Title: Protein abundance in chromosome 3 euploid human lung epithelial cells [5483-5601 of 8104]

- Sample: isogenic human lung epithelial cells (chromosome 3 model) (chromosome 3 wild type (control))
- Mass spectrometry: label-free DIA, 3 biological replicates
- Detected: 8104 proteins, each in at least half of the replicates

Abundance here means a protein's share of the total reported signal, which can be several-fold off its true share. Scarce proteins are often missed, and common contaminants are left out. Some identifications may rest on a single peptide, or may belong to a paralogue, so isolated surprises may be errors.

{"rank": 5483, "gene name": "UBE2J1", "description": "Ubiquitin-conjugating enzyme E2 J1", "abundance (ppm)": 14}
{"rank": 5484, "gene name": "CCNB2", "description": "G2/mitotic-specific cyclin-B2", "abundance (ppm)": 14}
{"rank": 5485, "gene name": "NFKBIA", "description": "NF-kappa-B inhibitor alpha", "abundance (ppm)": 14}
{"rank": 5486, "gene name": "AURKB", "description": "Aurora kinase B", "abundance (ppm)": 14}
{"rank": 5487, "gene name": "TTLL5", "description": "Tubulin polyglutamylase TTLL5", "abundance (ppm)": 14}
{"rank": 5488, "gene name": "TBC1D17", "description": "TBC1 domain family member 17", "abundance (ppm)": 14}
{"rank": 5489, "gene name": "NAXD", "description": "ATP-dependent (S)-NAD(P)H-hydrate dehydratase", "abundance (ppm)": 14}
{"rank": 5490, "gene name": "POLR3H", "description": "DNA-directed RNA polymerase III subunit RPC8", "abundance (ppm)": 14}
{"rank": 5491, "gene name": "GUF1", "description": "Translation factor GUF1, mitochondrial", "abundance (ppm)": 14}
{"rank": 5492, "gene name": "PLEK2", "description": "Pleckstrin-2", "abundance (ppm)": 14}
{"rank": 5493, "gene name": "XXYLT1", "description": "Xyloside xylosyltransferase 1", "abundance (ppm)": 14}
{"rank": 5494, "gene name": "INPPL1", "description": "Phosphatidylinositol 3,4,5-trisphosphate 5-phosphatase 2", "abundance (ppm)": 14}
{"rank": 5495, "gene name": "QSER1", "description": "Glutamine and serine-rich protein 1", "abundance (ppm)": 14}
{"rank": 5496, "gene name": "RSRC1", "description": "Serine/Arginine-related protein 53", "abundance (ppm)": 14}
{"rank": 5497, "gene name": "GCC2", "description": "GRIP and coiled-coil domain-containing protein 2", "abundance (ppm)": 14}
{"rank": 5498, "gene name": "TRAFD1", "description": "TRAF-type zinc finger domain-containing protein 1", "abundance (ppm)": 14}
{"rank": 5499, "gene name": "CTTNBP2NL", "description": "CTTNBP2 N-terminal-like protein", "abundance (ppm)": 14}
{"rank": 5500, "gene name": "ZWINT", "description": "Outer kinetochore KNL1 complex subunit ZWINT", "abundance (ppm)": 14}
{"rank": 5501, "gene name": "NSD3", "description": "Histone-lysine N-methyltransferase NSD3", "abundance (ppm)": 14}
{"rank": 5502, "gene name": "FN3K", "description": "Fructosamine-3-kinase", "abundance (ppm)": 14}
{"rank": 5503, "gene name": "SPG7", "description": "Mitochondrial inner membrane m-AAA protease component paraplegin", "abundance (ppm)": 14}
{"rank": 5504, "gene name": "KIF20B", "description": "Kinesin-like protein KIF20B", "abundance (ppm)": 14}
{"rank": 5505, "gene name": "BRD8", "description": "Bromodomain-containing protein 8", "abundance (ppm)": 14}
{"rank": 5506, "gene name": "SDHAF2", "description": "Succinate dehydrogenase assembly factor 2, mitochondrial", "abundance (ppm)": 14}
{"rank": 5507, "gene name": "TRIM47", "description": "E3 ubiquitin-protein ligase TRIM47", "abundance (ppm)": 14}
{"rank": 5508, "gene name": "CDC37L1", "description": "Hsp90 co-chaperone Cdc37-like 1", "abundance (ppm)": 14}
{"rank": 5509, "gene name": "CDC42BPG", "description": "Serine/threonine-protein kinase MRCK gamma", "abundance (ppm)": 14}
{"rank": 5510, "gene name": "VPS13D", "description": "Intermembrane lipid transfer protein VPS13D", "abundance (ppm)": 14}
{"rank": 5511, "gene name": "SREK1IP1", "description": "Protein SREK1IP1", "abundance (ppm)": 14}
{"rank": 5512, "gene name": "MTNAP1", "description": "Mitochondrial nucleoid-associated protein 1", "abundance (ppm)": 14}
{"rank": 5513, "gene name": "SSBP3", "description": "Single-stranded DNA-binding protein 3", "abundance (ppm)": 14}
{"rank": 5514, "gene name": "CASP2", "description": "Caspase-2", "abundance (ppm)": 14}
{"rank": 5515, "gene name": "CYBC1", "description": "Cytochrome b-245 chaperone 1", "abundance (ppm)": 14}
{"rank": 5516, "gene name": "FOXO3", "description": "Forkhead box protein O3", "abundance (ppm)": 14}
{"rank": 5517, "gene name": "PREPL", "description": "Prolyl endopeptidase-like", "abundance (ppm)": 14}
{"rank": 5518, "gene name": "ZFP91", "description": "E3 ubiquitin-protein ligase ZFP91", "abundance (ppm)": 14}
{"rank": 5519, "gene name": "TIMP1", "description": "Metalloproteinase inhibitor 1", "abundance (ppm)": 14}
{"rank": 5520, "gene name": "TMEM184C", "description": "Transmembrane protein 184C", "abundance (ppm)": 14}
{"rank": 5521, "gene name": "RALGAPA1", "description": "Ral GTPase-activating protein subunit alpha-1", "abundance (ppm)": 14}
{"rank": 5522, "gene name": "KIAA2013", "description": "Uncharacterized protein KIAA2013", "abundance (ppm)": 14}
{"rank": 5523, "gene name": "CDKN1C", "description": "Cyclin-dependent kinase inhibitor 1C", "abundance (ppm)": 14}
{"rank": 5524, "gene name": "RASSF1", "description": "Ras association domain-containing protein 1", "abundance (ppm)": 14}
{"rank": 5525, "gene name": "VMA12", "description": "Vacuolar ATPase assembly protein VMA12", "abundance (ppm)": 14}
{"rank": 5526, "gene name": "ACOT4", "description": "Peroxisomal succinyl-coenzyme A thioesterase", "abundance (ppm)": 14}
{"rank": 5527, "gene name": "MAP2K7", "description": "Dual specificity mitogen-activated protein kinase kinase 7", "abundance (ppm)": 14}
{"rank": 5528, "gene name": "CASC3", "description": "Protein CASC3", "abundance (ppm)": 14}
{"rank": 5529, "gene name": "TSTD1", "description": "Thiosulfate:glutathione sulfurtransferase", "abundance (ppm)": 14}
{"rank": 5530, "gene name": "KAT6A", "description": "Histone acetyltransferase KAT6A", "abundance (ppm)": 13}
{"rank": 5531, "gene name": "DUOX1", "description": "Dual oxidase 1", "abundance (ppm)": 13}
{"rank": 5532, "gene name": "MACROD1", "description": "ADP-ribose glycohydrolase MACROD1", "abundance (ppm)": 13}
{"rank": 5533, "gene name": "INO80C", "description": "INO80 complex subunit C", "abundance (ppm)": 13}
{"rank": 5534, "gene name": "TDRP", "description": "Testis development-related protein", "abundance (ppm)": 13}
{"rank": 5535, "gene name": "UQCC6", "description": "Ubiquinol-cytochrome c reductase complex assembly factor 6", "abundance (ppm)": 13}
{"rank": 5536, "gene name": "SHROOM2", "description": "Protein Shroom2", "abundance (ppm)": 13}
{"rank": 5537, "gene name": "UBE2B", "description": "Ubiquitin-conjugating enzyme E2 B", "abundance (ppm)": 13}
{"rank": 5538, "gene name": "SLC52A2", "description": "Solute carrier family 52, riboflavin transporter, member 2", "abundance (ppm)": 13}
{"rank": 5539, "gene name": "OARD1", "description": "ADP-ribose glycohydrolase OARD1", "abundance (ppm)": 13}
{"rank": 5540, "gene name": "WBP2", "description": "WW domain-binding protein 2", "abundance (ppm)": 13}
{"rank": 5541, "gene name": "NRDE2", "description": "Nuclear exosome regulator NRDE2", "abundance (ppm)": 13}
{"rank": 5542, "gene name": "KDF1", "description": "Keratinocyte differentiation factor 1", "abundance (ppm)": 13}
{"rank": 5543, "gene name": "NME6", "description": "Nucleoside diphosphate kinase 6", "abundance (ppm)": 13}
{"rank": 5544, "gene name": "PPP1R21", "description": "Protein phosphatase 1 regulatory subunit 21", "abundance (ppm)": 13}
{"rank": 5545, "gene name": "APAF1", "description": "Apoptotic protease-activating factor 1", "abundance (ppm)": 13}
{"rank": 5546, "gene name": "FPGT", "description": "Fucose-1-phosphate guanylyltransferase", "abundance (ppm)": 13}
{"rank": 5547, "gene name": "MSRA", "description": "Mitochondrial peptide methionine sulfoxide reductase", "abundance (ppm)": 13}
{"rank": 5548, "gene name": "LRSAM1", "description": "E3 ubiquitin-protein ligase LRSAM1", "abundance (ppm)": 13}
{"rank": 5549, "gene name": "USE1", "description": "Vesicle transport protein USE1", "abundance (ppm)": 13}
{"rank": 5550, "gene name": "B4GALT1", "description": "Beta-1,4-galactosyltransferase 1", "abundance (ppm)": 13}
{"rank": 5551, "gene name": "RBM47", "description": "RNA-binding protein 47", "abundance (ppm)": 13}
{"rank": 5552, "gene name": "TNFRSF12A", "description": "Tumor necrosis factor receptor superfamily member 12A", "abundance (ppm)": 13}
{"rank": 5553, "gene name": "AVP", "description": "Vasopressin-neurophysin 2-copeptin", "abundance (ppm)": 13}
{"rank": 5554, "gene name": "SFXN4", "description": "Sideroflexin-4", "abundance (ppm)": 13}
{"rank": 5555, "gene name": "UBE2L6", "description": "Ubiquitin/ISG15-conjugating enzyme E2 L6", "abundance (ppm)": 13}
{"rank": 5556, "gene name": "POLD4", "description": "DNA polymerase delta subunit 4", "abundance (ppm)": 13}
{"rank": 5557, "gene name": "OXLD1", "description": "Oxidoreductase-like domain-containing protein 1", "abundance (ppm)": 13}
{"rank": 5558, "gene name": "PYGO2", "description": "Pygopus homolog 2", "abundance (ppm)": 13}
{"rank": 5559, "gene name": "MTFR1", "description": "Mitochondrial fission regulator 1", "abundance (ppm)": 13}
{"rank": 5560, "gene name": "PEX13", "description": "Peroxisomal membrane protein PEX13", "abundance (ppm)": 13}
{"rank": 5561, "gene name": "SMAD5", "description": "Mothers against decapentaplegic homolog 5", "abundance (ppm)": 13}
{"rank": 5562, "gene name": "SIRT6", "description": "NAD-dependent protein deacylase sirtuin-6", "abundance (ppm)": 13}
{"rank": 5563, "gene name": "PLXNB1", "description": "Plexin-B1", "abundance (ppm)": 13}
{"rank": 5564, "gene name": "MFGE8", "description": "Lactadherin", "abundance (ppm)": 13}
{"rank": 5565, "gene name": "PBXIP1", "description": "Pre-B-cell leukemia transcription factor-interacting protein 1", "abundance (ppm)": 13}
{"rank": 5566, "gene name": "METTL15", "description": "12S rRNA N(4)-cytidine methyltransferase METTL15", "abundance (ppm)": 13}
{"rank": 5567, "gene name": "COL2A1", "description": "Collagen alpha-1(II) chain", "abundance (ppm)": 13}
{"rank": 5568, "gene name": "PDK3", "description": "[Pyruvate dehydrogenase (acetyl-transferring)] kinase isozyme 3, mitochondrial", "abundance (ppm)": 13}
{"rank": 5569, "gene name": "ZNF277", "description": "Zinc finger protein 277", "abundance (ppm)": 13}
{"rank": 5570, "gene name": "WDR89", "description": "WD repeat-containing protein 89", "abundance (ppm)": 13}
{"rank": 5571, "gene name": "FBXW9", "description": "F-box/WD repeat-containing protein 9", "abundance (ppm)": 13}
{"rank": 5572, "gene name": "WDR59", "description": "GATOR2 complex protein WDR59", "abundance (ppm)": 13}
{"rank": 5573, "gene name": "VPS8", "description": "Vacuolar protein sorting-associated protein 8 homolog", "abundance (ppm)": 13}
{"rank": 5574, "gene name": "ZMYM4", "description": "Zinc finger MYM-type protein 4", "abundance (ppm)": 13}
{"rank": 5575, "gene name": "F3", "description": "Tissue factor", "abundance (ppm)": 13}
{"rank": 5576, "gene name": "FAM32A", "description": "Protein FAM32A", "abundance (ppm)": 13}
{"rank": 5577, "gene name": "PLA2G15", "description": "Lysosomal phospholipase A and acyltransferase", "abundance (ppm)": 13}
{"rank": 5578, "gene name": "ALKBH3", "description": "Alpha-ketoglutarate-dependent dioxygenase alkB homolog 3", "abundance (ppm)": 13}
{"rank": 5579, "gene name": "MKNK1", "description": "MAP kinase-interacting serine/threonine-protein kinase 1", "abundance (ppm)": 13}
{"rank": 5580, "gene name": "SS18", "description": "Protein SSXT", "abundance (ppm)": 13}
{"rank": 5581, "gene name": "RMI2", "description": "RecQ-mediated genome instability protein 2", "abundance (ppm)": 13}
{"rank": 5582, "gene name": "SRSF8", "description": "Serine/arginine-rich splicing factor 8", "abundance (ppm)": 13}
{"rank": 5583, "gene name": "GSDMD", "description": "Gasdermin-D", "abundance (ppm)": 13}
{"rank": 5584, "gene name": "GPRIN1", "description": "G protein-regulated inducer of neurite outgrowth 1", "abundance (ppm)": 13}
{"rank": 5585, "gene name": "GMEB2", "description": "Glucocorticoid modulatory element-binding protein 2", "abundance (ppm)": 13}
{"rank": 5586, "gene name": "CEBPD", "description": "CCAAT/enhancer-binding protein delta", "abundance (ppm)": 13}
{"rank": 5587, "gene name": "MFSD12", "description": "Major facilitator superfamily domain-containing protein 12", "abundance (ppm)": 13}
{"rank": 5588, "gene name": "AP4B1", "description": "AP-4 complex subunit beta-1", "abundance (ppm)": 13}
{"rank": 5589, "gene name": "SULF2", "description": "Extracellular sulfatase Sulf-2", "abundance (ppm)": 13}
{"rank": 5590, "gene name": "COQ8A", "description": "Atypical kinase COQ8A, mitochondrial", "abundance (ppm)": 13}
{"rank": 5591, "gene name": "TMEM63B", "description": "Mechanosensitive cation channel TMEM63B", "abundance (ppm)": 13}
{"rank": 5592, "gene name": "NAT1", "description": "Arylamine N-acetyltransferase 1", "abundance (ppm)": 13}
{"rank": 5593, "gene name": "SDR16C5", "description": "Epidermal retinol dehydrogenase 2", "abundance (ppm)": 13}
{"rank": 5594, "gene name": "ASB15", "description": "Ankyrin repeat and SOCS box protein 15", "abundance (ppm)": 13}
{"rank": 5595, "gene name": "BSDC1", "description": "BSD domain-containing protein 1", "abundance (ppm)": 13}
{"rank": 5596, "gene name": "THNSL1", "description": "Threonine synthase-like 1", "abundance (ppm)": 13}
{"rank": 5597, "gene name": "CD276", "description": "CD276 antigen", "abundance (ppm)": 13}
{"rank": 5598, "gene name": "SELENOW", "description": "Selenoprotein W", "abundance (ppm)": 13}
{"rank": 5599, "gene name": "POMK", "description": "Protein O-mannose kinase", "abundance (ppm)": 13}
{"rank": 5600, "gene name": "ZC3HAV1L", "description": "Zinc finger CCCH-type antiviral protein 1-like", "abundance (ppm)": 13}
{"rank": 5601, "gene name": "BCL2L12", "description": "Bcl-2-like protein 12", "abundance (ppm)": 13}